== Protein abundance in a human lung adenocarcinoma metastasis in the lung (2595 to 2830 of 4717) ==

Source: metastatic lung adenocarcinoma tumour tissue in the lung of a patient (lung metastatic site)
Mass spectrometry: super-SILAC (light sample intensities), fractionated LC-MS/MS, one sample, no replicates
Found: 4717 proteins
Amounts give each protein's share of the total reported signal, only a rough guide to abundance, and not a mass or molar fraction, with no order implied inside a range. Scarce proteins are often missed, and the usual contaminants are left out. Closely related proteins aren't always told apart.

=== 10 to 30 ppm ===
symbol	description
ACYP1	Acylphosphatase-1
AEBP1	Adipocyte enhancer-binding protein 1
AGPS	Alkyldihydroxyacetonephosphate synthase, peroxisomal
AKR1C3	Aldo-keto reductase family 1 member C3
ALDH3A1	Aldehyde dehydrogenase, dimeric NADP-preferring
ARHGEF1	Rho guanine nucleotide exchange factor 1
ARL3	ADP-ribosylation factor-like protein 3
ATP2A3	Sarcoplasmic/endoplasmic reticulum calcium ATPase 3
ATP2B4	Plasma membrane calcium-transporting ATPase 4
BAG2	BAG family molecular chaperone regulator 2
BCAP29	B-cell receptor-associated protein 29
BCAR1	Breast cancer anti-estrogen resistance protein 1
BMI1/COMMD3	Polycomb complex protein BMI-1
BRCC3	Lys-63-specific deubiquitinase BRCC36
C1orf198	Uncharacterized protein C1orf198
CASP6	Caspase-6
CD47	Leukocyte surface antigen CD47
CD55	Complement decay-accelerating factor
CDH3	Cadherin-3
CHCHD6	MICOS complex subunit MIC25
CHERP	Calcium homeostasis endoplasmic reticulum protein
CISD3	CDGSH iron-sulfur domain-containing protein 3, mitochondrial
CMC1	COX assembly mitochondrial protein homolog
COG2	Conserved oligomeric Golgi complex subunit 2
COG3	Conserved oligomeric Golgi complex subunit 3
COL5A2	Collagen alpha-2(V) chain
COPG2	Coatomer subunit gamma-2
COPS5	COP9 signalosome complex subunit 5
COX20	Cytochrome c oxidase assembly protein COX20, mitochondrial
COX7A2L	Cytochrome c oxidase subunit 7A2-like, mitochondrial
CRIP1	Cysteine-rich protein 1
CROT	Peroxisomal carnitine O-octanoyltransferase
CSNK1D	Casein kinase I isoform delta
CSNK2A2	Casein kinase II subunit alpha'
CTBS	Di-N-acetylchitobiase
CUL4A	Cullin-4A
CYP20A1	Cytochrome P450 20A1
DAG1	Dystroglycan 1
DCAF7	DDB1- and CUL4-associated factor 7
DDX24	ATP-dependent RNA helicase DDX24
DDX39A	ATP-dependent RNA helicase DDX39A
DDX47	Probable ATP-dependent RNA helicase DDX47
DGKA	Diacylglycerol kinase alpha
DHX57	Putative ATP-dependent RNA helicase DHX57
DPYD	Dihydropyrimidine dehydrogenase [NADP(+)]
ECHDC3	Enoyl-CoA hydratase domain-containing protein 3, mitochondrial
EEF1A2	Elongation factor 1-alpha 2
EEFSEC	Selenocysteine-specific elongation factor
EFL1	Elongation factor-like GTPase 1
EMC7	Endoplasmic reticulum membrane protein complex subunit 7
ENOSF1	Mitochondrial enolase superfamily member 1
EPHA2	Ephrin type-A receptor 2
EPN1	Epsin-1
ERC1	ELKS/Rab6-interacting/CAST family member 1
EXOC5	Exocyst complex component 5
EXOSC1	Exosome complex component CSL4
EXOSC4	Exosome complex component RRP41
FAM114A2	Protein FAM114A2
FAM83H	Protein FAM83H
FDX1	Adrenodoxin, mitochondrial
FKBP15	FK506-binding protein 15
FXN	Frataxin, mitochondrial
FYCO1	FYVE and coiled-coil domain-containing protein 1
GAPVD1	GTPase-activating protein and VPS9 domain-containing protein 1
GBA1	Lysosomal acid glucosylceramidase
GEMIN5	Gem-associated protein 5
GGA2	ADP-ribosylation factor-binding protein GGA2
GGT5	Glutathione hydrolase 5 proenzyme
GIPC1	PDZ domain-containing protein GIPC1
GLTP	Glycolipid transfer protein
GNAI1	Guanine nucleotide-binding protein G(i) subunit alpha-1
GNG5	Guanine nucleotide-binding protein G(I)/G(S)/G(O) subunit gamma-5
GPRC5A	Retinoic acid-induced protein 3
GRIPAP1	GRIP1-associated protein 1
GSTM3	Glutathione S-transferase Mu 3
GTF3C4	General transcription factor 3C polypeptide 4
HERC4	Probable E3 ubiquitin-protein ligase HERC4
HMBS	Porphobilinogen deaminase
HRG	Histidine-rich glycoprotein
HSPA14	Heat shock 70 kDa protein 14
HSPBP1	Hsp70-binding protein 1
IDH3G	Isocitrate dehydrogenase [NAD] subunit gamma, mitochondrial
IK	Protein Red
IMP3	U3 small nucleolar ribonucleoprotein protein IMP3
INTS2	Integrator complex subunit 2
IRF2BPL	Probable E3 ubiquitin-protein ligase IRF2BPL
ITGA1	Integrin alpha-1
ITIH1	Inter-alpha-trypsin inhibitor heavy chain H1
KDM3B	Lysine-specific demethylase 3B
KNTC1	Kinetochore-associated protein 1
KRAS	GTPase KRas
LEMD3	Inner nuclear membrane protein Man1
LNPEP	Leucyl-cystinyl aminopeptidase
LSM14B	Protein LSM14 homolog B
LSM7	U6 snRNA-associated Sm-like protein LSm7
LUC7L	Putative RNA-binding protein Luc7-like 1
MACROD1	ADP-ribose glycohydrolase MACROD1
MAN2B1	Lysosomal alpha-mannosidase
MOSPD2	Motile sperm domain-containing protein 2
MRC2	C-type mannose receptor 2
MRPL22	Large ribosomal subunit protein uL22m
MRPL43	Large ribosomal subunit protein mL43
MRPL53	Large ribosomal subunit protein mL53
MRPS17	Small ribosomal subunit protein uS17m
MTX1	Metaxin-1
NAGA	Alpha-N-acetylgalactosaminidase
NDUFA12	NADH dehydrogenase [ubiquinone] 1 alpha subcomplex subunit 12
NDUFA7	NADH dehydrogenase [ubiquinone] 1 alpha subcomplex subunit 7
NDUFS6	NADH dehydrogenase [ubiquinone] iron-sulfur protein 6, mitochondrial
NDUFV3	NADH dehydrogenase [ubiquinone] flavoprotein 3, mitochondrial
NIFK	MKI67 FHA domain-interacting nucleolar phosphoprotein
NLRP2	NACHT, LRR and PYD domains-containing protein 2
NT5C2	Cytosolic purine 5'-nucleotidase
NTMT1	N-terminal Xaa-Pro-Lys N-methyltransferase 1
NUBP2	Cytosolic Fe-S cluster assembly factor NUBP2
NUP85	Nuclear pore complex protein Nup85
NXF1	Nuclear RNA export factor 1
ODR4	Protein odr-4 homolog
ORM2	Alpha-1-acid glycoprotein 2
OSBPL9	Oxysterol-binding protein-related protein 9
PAF1	RNA polymerase II-associated factor 1 homolog
PDP1	[Pyruvate dehydrogenase [acetyl-transferring]]-phosphatase 1, mitochondrial
PDPR	Pyruvate dehydrogenase phosphatase regulatory subunit, mitochondrial
PECAM1	Platelet endothelial cell adhesion molecule
PIK3R1	Phosphatidylinositol 3-kinase regulatory subunit alpha
PIP4K2A	Phosphatidylinositol 5-phosphate 4-kinase type-2 alpha
PITHD1	PITH domain-containing protein 1
POLDIP2	Polymerase delta-interacting protein 2
POLR1C	DNA-directed RNA polymerases I and III subunit RPAC1
POLR2G	DNA-directed RNA polymerase II subunit RPB7
PPFIBP2	Liprin-beta-2
PREB	Guanine nucleotide-exchange factor SEC12
PRP4K	Serine/threonine-protein kinase PRP4 homolog
PRPSAP1	Phosphoribosyl pyrophosphate synthase-associated protein 1
PSMB10	Proteasome subunit beta type-10
PSMB9	Proteasome subunit beta type-9
PTK7	Inactive tyrosine-protein kinase 7
PTPN12	Tyrosine-protein phosphatase non-receptor type 12
PUM1	Pumilio homolog 1
RAB12	Ras-related protein Rab-12
RAB27B	Ras-related protein Rab-27B
RAB34	Ras-related protein Rab-34
RAB43	Ras-related protein Rab-43
RABGGTA	Geranylgeranyl transferase type-2 subunit alpha
RABGGTB	Geranylgeranyl transferase type-2 subunit beta
RAP1A	Ras-related protein Rap-1A
RAP2C/RAP2A	Ras-related protein Rap-2c
RAVER1	Ribonucleoprotein PTB-binding 1
RGS10	Regulator of G-protein signaling 10
RHOT2	Mitochondrial Rho GTPase 2
RMDN1	Regulator of microtubule dynamics protein 1
RPS6KA3	Ribosomal protein S6 kinase alpha-3
SCAMP2	Secretory carrier-associated membrane protein 2
SCEL	Sciellin
SCYL2	SCY1-like protein 2
SDAD1	Protein SDA1 homolog
SEPTIN5	Septin-5
SGSH	N-sulphoglucosamine sulphohydrolase
SLC12A2	Solute carrier family 12 member 2
SLC25A22/SLC25A18	Mitochondrial glutamate carrier 1
SLC4A1AP	Kanadaptin
SLC7A5	Large neutral amino acids transporter small subunit 1
SNF8	Vacuolar-sorting protein SNF8
SNX12	Sorting nexin-12
SOAT1	Sterol O-acyltransferase 1
SP100	Nuclear autoantigen Sp-100
SRCIN1	SRC kinase signaling inhibitor 1
SRSF10	Serine/arginine-rich splicing factor 10
SRSF5	Serine/arginine-rich splicing factor 5
STAT2	Signal transducer and activator of transcription 2
STAT6	Signal transducer and activator of transcription 6
STK26	Serine/threonine-protein kinase 26
STK39	STE20/SPS1-related proline-alanine-rich protein kinase
SUN1	SUN domain-containing protein 1
SUPT6H	Transcription elongation factor SPT6
TACC3	Transforming acidic coiled-coil-containing protein 3
TBK1	Serine/threonine-protein kinase TBK1
TGFB1I1	Transforming growth factor beta-1-induced transcript 1 protein
TIMP3	Metalloproteinase inhibitor 3
TOP2B	DNA topoisomerase 2-beta
TRA2A	Transformer-2 protein homolog alpha
TRAPPC3	Trafficking protein particle complex subunit 3
TRIP4	Activating signal cointegrator 1
TRIR	Telomerase RNA component interacting RNase
TUBGCP2	Gamma-tubulin complex component 2
TYMS	Thymidylate synthase
UBE2L6	Ubiquitin/ISG15-conjugating enzyme E2 L6
UBE3C	Ubiquitin-protein ligase E3C
UBE4A	Ubiquitin conjugation factor E4 A
UBQLN2	Ubiquilin-2
UBR7	Putative E3 ubiquitin-protein ligase UBR7
UFSP2	Ufm1-specific protease 2
VCPIP1	Deubiquitinating protein VCPIP1
WDR36	WD repeat-containing protein 36
WDR75	WD repeat-containing protein 75
XP_005266254	
XP_005270560	
XP_006711532	
XP_006724314	
ZFR	Zinc finger RNA-binding protein
ZNRD2	Protein ZNRD2
ZPR1	Zinc finger protein ZPR1
ZRANB2	Zinc finger Ran-binding domain-containing protein 2

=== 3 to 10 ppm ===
gene name	protein
AIDA	Axin interactor, dorsalization-associated protein
ALDH5A1	Succinate-semialdehyde dehydrogenase, mitochondrial
ATP6V1D	V-type proton ATPase subunit D
BRIX1	Ribosome biogenesis protein BRX1 homolog
C12orf57	Protein C10
CASP3	Caspase-3
CLMN	Calmin
CNOT3	CCR4-NOT transcription complex subunit 3
DERL1	Derlin-1
ERLEC1	Endoplasmic reticulum lectin 1
EXOSC2	Exosome complex component RRP4
FDXR	NADPH:adrenodoxin oxidoreductase, mitochondrial
GGT1	Glutathione hydrolase 1 proenzyme
GOLM2	Protein GOLM2
GON7	EKC/KEOPS complex subunit GON7
GRK2/GRK3	Beta-adrenergic receptor kinase 1
MAP2K4	Dual specificity mitogen-activated protein kinase kinase 4
MCAM	Cell surface glycoprotein MUC18
MRPL19	Large ribosomal subunit protein bL19m
MRPL44	Large ribosomal subunit protein mL44
MRPS9	Small ribosomal subunit protein uS9m
NP_001189414	
PELO	Protein pelota homolog
POLE3	DNA polymerase epsilon subunit 3
PPP2R5C	Serine/threonine-protein phosphatase 2A 56 kDa regulatory subunit gamma isoform
RBM28	RNA-binding protein 28
RPS6KB2	Ribosomal protein S6 kinase beta-2
RRP12	RRP12-like protein
SETD3	Actin-histidine N-methyltransferase
TRIOBP	TRIO and F-actin-binding protein
UBXN7	UBX domain-containing protein 7
VPS33A	Vacuolar protein sorting-associated protein 33A
WASHC5	WASH complex subunit 5